== Proteins captured by His-tagged RNF4–ubiquitin fusion (TULIP2) versus a non-conjugatable ΔGG control in human U2OS cells ==

TULIP2 fuses an E3 ubiquitin ligase, here RNF4, to a His-tagged ubiquitin. When the ligase transfers that ubiquitin onto a substrate, the substrate stays covalently linked to the ligase and can be purified on nickel beads under fully denaturing conditions. The control construct uses ubiquitin lacking its C-terminal Gly-Gly, so it cannot be conjugated to anything. RNF4 is a SUMO-targeted ubiquitin ligase that marks poly-SUMOylated proteins for proteasomal degradation, so cells were treated with the proteasome inhibitor MG132 before lysis to keep conjugates from being degraded.

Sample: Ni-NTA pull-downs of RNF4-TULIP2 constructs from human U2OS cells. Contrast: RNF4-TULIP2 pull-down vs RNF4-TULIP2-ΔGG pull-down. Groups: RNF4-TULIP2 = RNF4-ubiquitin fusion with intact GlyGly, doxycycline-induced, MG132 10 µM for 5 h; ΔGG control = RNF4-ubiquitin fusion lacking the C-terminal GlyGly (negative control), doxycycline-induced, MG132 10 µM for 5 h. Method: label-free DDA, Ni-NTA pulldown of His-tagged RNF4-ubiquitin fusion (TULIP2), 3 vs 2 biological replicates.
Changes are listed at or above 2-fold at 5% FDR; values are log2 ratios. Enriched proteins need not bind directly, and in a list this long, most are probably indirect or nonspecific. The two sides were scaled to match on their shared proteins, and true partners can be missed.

Of 848 proteins compared, 179 were enriched.

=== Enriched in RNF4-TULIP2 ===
RAD18 – E3 ubiquitin-protein ligase RAD18 [Q9NS91]: +13.4, 3/3 agree
UBA1 – Ubiquitin-like modifier-activating enzyme 1 [P22314]: +11.3, 3/3 agree
NPM1 – Nucleophosmin [P06748]: +10.4, 3/3 agree
HSPA8 – Heat shock cognate 71 kDa protein [P11142]: +9.7, 3/3 agree
TRIM28 – Transcription intermediary factor 1-beta [Q13263]: +9.3, 3/3 agree
RANGAP1 – Ran GTPase-activating protein 1 [P46060]: +9.3, 3/3 agree
UBA6 – Ubiquitin-like modifier-activating enzyme 6 [A0AVT1]: +8.8, 3/3 agree
PIAS1 – E3 SUMO-protein ligase PIAS1 [O75925]: +8.8, 3/3 agree
VCP – Transitional endoplasmic reticulum ATPase [P55072]: +8.6, 3/3 agree
USP3 – Ubiquitin carboxyl-terminal hydrolase 3 [Q9Y6I4]: +8.6, 3/3 agree
PML – Protein PML [P29590]: +8.6, 3/3 agree
HSPA1B/HSPA1A – Heat shock 70 kDa protein 1B [P0DMV9]: +8.3, 3/3 agree
DTX3L – E3 ubiquitin-protein ligase DTX3L [Q8TDB6]: +7.1, 3/3 agree
USP5 – Ubiquitin carboxyl-terminal hydrolase 5 [P45974]: +7.0, 3/3 agree
SMC6 – Structural maintenance of chromosomes protein 6 [Q96SB8]: +5.9, 3/3 agree
RECQL – ATP-dependent DNA helicase Q1 [P46063]: +5.4, 3/3 agree
H2AC14/H2AC12/H2AJ/… – Histone H2A type 1-J [Q99878]: +4.7, 3/3 agree
RPL4 – Large ribosomal subunit protein uL4 [P36578]: +4.5, 3/3 agree
EEF1A1P5/EEF1A1 – Putative elongation factor 1-alpha-like 3 [Q5VTE0]: +4.4, 3/3 agree
RBAK – RB-associated KRAB zinc finger protein [Q9NYW8]: +4.4, 3/3 agree
PARP9 – Protein mono-ADP-ribosyltransferase PARP9 [Q8IXQ6]: +4.3, 3/3 agree
ZNF451 – E3 SUMO-protein ligase ZNF451 [Q9Y4E5]: +4.0, 3/3 agree
RPL7A – Large ribosomal subunit protein eL8 [P62424]: +3.8, 3/3 agree
CCDC50 – Coiled-coil domain-containing protein 50 [Q8IVM0]: +3.7, 3/3 agree
H2BC13/H2BC14/H2BC15/… – Histone H2B type 1-L [Q99880]: +3.6, 3/3 agree
SUPT16H – FACT complex subunit SPT16 [Q9Y5B9]: +3.5, 3/3 agree
RPL7 – Large ribosomal subunit protein uL30 [P18124]: +2.8, 3/3 agree
H4C1 – Histone H4 [P62805]: +2.8, 3/3 agree
H3C15/H3-4/H3-3A/… – Histone H3.2 [Q71DI3]: +2.7, 3/3 agree
HNRNPF – Heterogeneous nuclear ribonucleoprotein F [P52597]: +2.7, 3/3 agree
UBC – Polyubiquitin-C [P0CG48]: +2.6, 3/3 agree
HSP90AB1 – Heat shock protein HSP 90-beta [P08238]: +2.6, 3/3 agree
PRAME – Melanoma antigen preferentially expressed in tumors [P78395]: +2.6, 3/3 agree
BMS1 – Ribosome biogenesis protein BMS1 homolog [Q14692]: +2.6, 3/3 agree
TOP2A – DNA topoisomerase 2-alpha [P11388]: +2.5, 3/3 agree
KPNA2 – Importin subunit alpha-1 [P52292]: +2.5, 3/3 agree
VIM – Vimentin [P08670]: +2.4, 3/3 agree
FTSJ3 – pre-rRNA 2'-O-ribose RNA methyltransferase FTSJ3 [Q8IY81]: +2.4, 3/3 agree
RPS8 – Small ribosomal subunit protein eS8 [P62241]: +2.0, 3/3 agree
PSMD2 – 26S proteasome non-ATPase regulatory subunit 2 [Q13200]: +2.0, 3/3 agree
GTPBP4 – GTP-binding protein 4 [Q9BZE4]: +2.0, 3/3 agree
BRAT1 – Integrator complex assembly factor BRAT1 [Q6PJG6]: +2.0, 3/3 agree
RPL24 – Large ribosomal subunit protein eL24 [P83731]: +1.9, 3/3 agree
ANXA2/ANXA2P2 – Annexin A2 [P07355]: +1.9, 3/3 agree
NOP58 – Nucleolar protein 58 [Q9Y2X3]: +1.9, 3/3 agree
ZCCHC10 – Zinc finger CCHC domain-containing protein 10 [Q8TBK6]: +1.8, 3/3 agree
DCAF13 – DDB1- and CUL4-associated factor 13 [Q9NV06]: +1.8, 3/3 agree
TUBA1B/TUBA1C/TUBA4A/… – Tubulin alpha-1B chain [P68363]: +1.8, 3/3 agree
H1-0 – Histone H1.0 [P07305]: +1.7, 3/3 agree
USP22/USP27X – Ubiquitin carboxyl-terminal hydrolase 22 [Q9UPT9]: +1.6, 3/3 agree
SUMO1 – Small ubiquitin-related modifier 1 [P63165]: +1.6, 3/3 agree
TENT4B – Terminal nucleotidyltransferase 4B [Q8NDF8]: +1.6, 3/3 agree
RPL3 – Large ribosomal subunit protein uL3 [P39023]: +1.6, 3/3 agree
CYCS – Cytochrome c [P99999]: +1.6, 3/3 agree
H2AZ2/H2AZ1 – Histone H2A.V [Q71UI9]: +1.6, 3/3 agree
H1-4/H1-3 – Histone H1.4 [P10412]: +1.6, 3/3 agree
ZNF888/ZNF468/ZNF701 – Zinc finger protein 888 [P0CJ79]: +1.5, 3/3 agree
FANCI – Fanconi anemia group I protein [Q9NVI1]: +1.5, 3/3 agree
DNAJC13 – DnaJ homolog subfamily C member 13 [O75165]: +1.5, 3/3 agree
RPL10A – Large ribosomal subunit protein uL1 [P62906]: +1.4, 3/3 agree
FASN – Fatty acid synthase [P49327]: +1.4, 3/3 agree
XPC – DNA repair protein complementing XP-C cells [Q01831]: +1.4, 3/3 agree
CLASP1 – CLIP-associating protein 1 [Q7Z460]: +1.3, 3/3 agree
ZNF845/ZNF320 – Zinc finger protein 845 [Q96IR2]: +1.3, 3/3 agree
TBC1D20 – TBC1 domain family member 20 [Q96BZ9]: +1.3, 3/3 agree
ZNF146 – Zinc finger protein OZF [Q15072]: +1.3, 3/3 agree
CHD4 – Chromodomain-helicase-DNA-binding protein 4 [Q14839]: +1.2, 3/3 agree
IPO9 – Importin-9 [Q96P70]: +1.0, 3/3 agree
LDHB – L-lactate dehydrogenase B chain [P07195]: +1.0, 3/3 agree

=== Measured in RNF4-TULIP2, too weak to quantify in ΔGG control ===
PIAS3 – E3 SUMO-protein ligase PIAS3 [Q9Y6X2]: 3/3 replicates
ZNF7 – Zinc finger protein 7 [P17097]: 3/3 replicates
USP13 – Ubiquitin carboxyl-terminal hydrolase 13 [Q92995]: 3/3 replicates
UBE2I – SUMO-conjugating enzyme UBC9 [P63279]: 3/3 replicates
SET/SETSIP – Protein SET [Q01105]: 3/3 replicates
UBE2L3 – Ubiquitin-conjugating enzyme E2 L3 [P68036]: 3/3 replicates
RNF168 – E3 ubiquitin-protein ligase RNF168 [Q8IYW5]: 3/3 replicates
PCNA – Proliferating cell nuclear antigen [P12004]: 3/3 replicates
TDP2 – Tyrosyl-DNA phosphodiesterase 2 [O95551]: 3/3 replicates
SP100 – Nuclear autoantigen Sp-100 [P23497]: 3/3 replicates
UBXN7 – UBX domain-containing protein 7 [O94888]: 3/3 replicates
ZBTB9 – Zinc finger and BTB domain-containing protein 9 [Q96C00]: 3/3 replicates
EBNA1BP2 – Probable rRNA-processing protein EBP2 [Q99848]: 3/3 replicates
KDM5B – Lysine-specific demethylase 5B [Q9UGL1]: 3/3 replicates
SAE1 – SUMO-activating enzyme subunit 1 [Q9UBE0]: 3/3 replicates
UBTF – Nucleolar transcription factor 1 [P17480]: 3/3 replicates
RSL1D1 – Ribosomal L1 domain-containing protein 1 [O76021]: 3/3 replicates
SUB1 – Activated RNA polymerase II transcriptional coactivator p15 [P53999]: 3/3 replicates
FEN1 – Flap endonuclease 1 [P39748]: 3/3 replicates
UBE2T – Ubiquitin-conjugating enzyme E2 T [Q9NPD8]: 3/3 replicates
HMGB1 – High mobility group protein B1 [P09429]: 3/3 replicates
DDX5 – Probable ATP-dependent RNA helicase DDX5 [P17844]: 3/3 replicates
NSMCE2 – E3 SUMO-protein ligase NSE2 [Q96MF7]: 3/3 replicates
NKTR – NK-tumor recognition protein [P30414]: 3/3 replicates
MIS18BP1 – Mis18-binding protein 1 [Q6P0N0]: 3/3 replicates
PIAS4 – E3 SUMO-protein ligase PIAS4 [Q8N2W9]: 3/3 replicates
RFC1 – Replication factor C subunit 1 [P35251]: 3/3 replicates
CETN2 – Centrin-2 [P41208]: 3/3 replicates
CSRNP1 – Cysteine/serine-rich nuclear protein 1 [Q96S65]: 3/3 replicates
LAS1L – Ribosomal biogenesis protein LAS1L [Q9Y4W2]: 3/3 replicates
UBE2D3 – Ubiquitin-conjugating enzyme E2 D3 [P61077]: 3/3 replicates
RPL10 – Large ribosomal subunit protein uL16 [P27635]: 3/3 replicates
NSMCE1 – Non-structural maintenance of chromosomes element 1 homolog [Q8WV22]: 3/3 replicates
MYC – Myc proto-oncogene protein [P01106]: 3/3 replicates
PPIA – Peptidyl-prolyl cis-trans isomerase A [P62937]: 3/3 replicates
SRBD1 – S1 RNA-binding domain-containing protein 1 [Q8N5C6]: 3/3 replicates
MCM7 – DNA replication licensing factor MCM7 [P33993]: 3/3 replicates
RBM28 – RNA-binding protein 28 [Q9NW13]: 3/3 replicates
GNL3 – Guanine nucleotide-binding protein-like 3 [Q9BVP2]: 3/3 replicates
ZBTB33 – Transcriptional regulator Kaiso [Q86T24]: 3/3 replicates
SLX4IP – Protein SLX4IP [Q5VYV7]: 3/3 replicates
NSMCE4A – Non-structural maintenance of chromosomes element 4 homolog A [Q9NXX6]: 3/3 replicates
CBX3 – Chromobox protein homolog 3 [Q13185]: 3/3 replicates
UFD1 – Ubiquitin recognition factor in ER-associated degradation protein 1 [Q92890]: 3/3 replicates
MAGED1 – Melanoma-associated antigen D1 [Q9Y5V3]: 3/3 replicates
DDX47 – Probable ATP-dependent RNA helicase DDX47 [Q9H0S4]: 3/3 replicates
HSPB1 – Heat shock protein beta-1 [P04792]: 3/3 replicates
FAF1 – FAS-associated factor 1 [Q9UNN5]: 3/3 replicates
NPLOC4 – Nuclear protein localization protein 4 homolog [Q8TAT6]: 3/3 replicates
RPS16 – Small ribosomal subunit protein uS9 [P62249]: 3/3 replicates
TRIM33 – E3 ubiquitin-protein ligase TRIM33 [Q9UPN9]: 3/3 replicates
UBE2C – Ubiquitin-conjugating enzyme E2 C [O00762]: 3/3 replicates
ENC1 – Ectoderm-neural cortex protein 1 [O14682]: 3/3 replicates
UBE2K – Ubiquitin-conjugating enzyme E2 K [P61086]: 3/3 replicates
NOL9 – Polynucleotide 5'-hydroxyl-kinase NOL9 [Q5SY16]: 3/3 replicates
ZNF827 – Zinc finger protein 827 [Q17R98]: 3/3 replicates
RPL27 – Large ribosomal subunit protein eL27 [P61353]: 3/3 replicates
TCAF1 – TRPM8 channel-associated factor 1 [Q9Y4C2]: 3/3 replicates
MAGED2 – Melanoma-associated antigen D2 [Q9UNF1]: 3/3 replicates
ZNF24 – Zinc finger protein 24 [P17028]: 3/3 replicates
IK – Protein Red [Q13123]: 3/3 replicates
SRSF1 – Serine/arginine-rich splicing factor 1 [Q07955]: 3/3 replicates
MRTO4 – mRNA turnover protein 4 homolog [Q9UKD2]: 3/3 replicates
EZHIP – EZH inhibitory protein [Q86X51]: 3/3 replicates
ANP32E – Acidic leucine-rich nuclear phosphoprotein 32 family member E [Q9BTT0]: 3/3 replicates
ARIH1 – E3 ubiquitin-protein ligase ARIH1 [Q9Y4X5]: 3/3 replicates
RRS1 – Ribosome biogenesis regulatory protein homolog [Q15050]: 3/3 replicates
RPL5 – Large ribosomal subunit protein uL18 [P46777]: 3/3 replicates
BHLHE40 – Class E basic helix-loop-helix protein 40 [O14503]: 3/3 replicates
LRRC42 – Leucine-rich repeat-containing protein 42 [Q9Y546]: 3/3 replicates
ZNF598 – E3 ubiquitin-protein ligase ZNF598 [Q86UK7]: 3/3 replicates
SRSF2 – Serine/arginine-rich splicing factor 2 [Q01130]: 3/3 replicates
IFI16 – Gamma-interferon-inducible protein 16 [Q16666]: 3/3 replicates
DNAJC7 – DnaJ homolog subfamily C member 7 [Q99615]: 3/3 replicates
CCDC77 – Coiled-coil domain-containing protein 77 [Q9BR77]: 3/3 replicates
EIF4A1/EIF4A2 – Eukaryotic initiation factor 4A-I [P60842]: 3/3 replicates
GAPDH – Glyceraldehyde-3-phosphate dehydrogenase [P04406]: 3/3 replicates
DNAJB6 – DnaJ homolog subfamily B member 6 [O75190]: 3/3 replicates
DNAJB2 – DnaJ homolog subfamily B member 2 [P25686]: 3/3 replicates
MYL12A/MYL12B/MYL9 – Myosin regulatory light chain 12A [P19105]: 3/3 replicates
HLTF – Helicase-like transcription factor [Q14527]: 3/3 replicates
ANKRD1 – Ankyrin repeat domain-containing protein 1 [Q15327]: 3/3 replicates
PPP1CB – Serine/threonine-protein phosphatase PP1-beta catalytic subunit [P62140]: 3/3 replicates
MSH6 – DNA mismatch repair protein Msh6 [P52701]: 3/3 replicates
MDM2 – E3 ubiquitin-protein ligase Mdm2 [Q00987]: 3/3 replicates
RNF169 – E3 ubiquitin-protein ligase RNF169 [Q8NCN4]: 3/3 replicates
SNW1 – SNW domain-containing protein 1 [Q13573]: 3/3 replicates
TDG – G/T mismatch-specific thymine DNA glycosylase [Q13569]: 3/3 replicates
RPL17 – Large ribosomal subunit protein uL22 [P18621]: 3/3 replicates
DCLRE1A – DNA cross-link repair 1A protein [Q6PJP8]: 3/3 replicates
ENO1 – Alpha-enolase [P06733]: 3/3 replicates
ZMYM2 – Zinc finger MYM-type protein 2 [Q9UBW7]: 3/3 replicates
ZNF850 – Zinc finger protein 850 [A8MQ14]: 3/3 replicates
DDX17 – Probable ATP-dependent RNA helicase DDX17 [Q92841]: 3/3 replicates
TRAIP – E3 ubiquitin-protein ligase TRAIP [Q9BWF2]: 3/3 replicates
UBE2Z – Ubiquitin-conjugating enzyme E2 Z [Q9H832]: 3/3 replicates
RABGEF1 – Rab5 GDP/GTP exchange factor [Q9UJ41]: 3/3 replicates
CDC34 – Ubiquitin-conjugating enzyme E2 R1 [P49427]: 3/3 replicates
UBE2R2 – Ubiquitin-conjugating enzyme E2 R2 [Q712K3]: 3/3 replicates
BLM – RecQ-like DNA helicase BLM [P54132]: 3/3 replicates
DDX21 – Nucleolar RNA helicase 2 [Q9NR30]: 3/3 replicates
TRIM41 – E3 ubiquitin-protein ligase TRIM41 [Q8WV44]: 3/3 replicates
SPTY2D1 – Protein SPT2 homolog [Q68D10]: 3/3 replicates
PPM1G – Protein phosphatase 1G [O15355]: 3/3 replicates
G2E3 – G2/M phase-specific E3 ubiquitin-protein ligase [Q7L622]: 3/3 replicates
POLD1 – DNA polymerase delta catalytic subunit [P28340]: 3/3 replicates
CBX5 – Chromobox protein homolog 5 [P45973]: 3/3 replicates
UBE2S – Ubiquitin-conjugating enzyme E2 S [Q16763]: 3/3 replicates
USP11 – Ubiquitin carboxyl-terminal hydrolase 11 [P51784]: 3/3 replicates
OTUB1 – Ubiquitin thioesterase OTUB1 [Q96FW1]: 3/3 replicates

Many of the enriched proteins belong to the SUMO pathway, including the SUMO ligases PIAS1, PIAS3 and ZNF451, the SUMO E2 UBE2I, RANGAP1, PML and SP100, which fits RNF4's role as a SUMO-targeted ligase. DNA damage response proteins such as RAD18, RNF168, PCNA and SMC6 are also prominent. The E1 enzymes UBA1 and UBA6 and E2 enzymes such as UBE2L3 can be charged with the fused ubiquitin's free Gly-Gly end, so they may reflect activation of the fusion rather than RNF4 substrates; other ligases can also use the fused ubiquitin.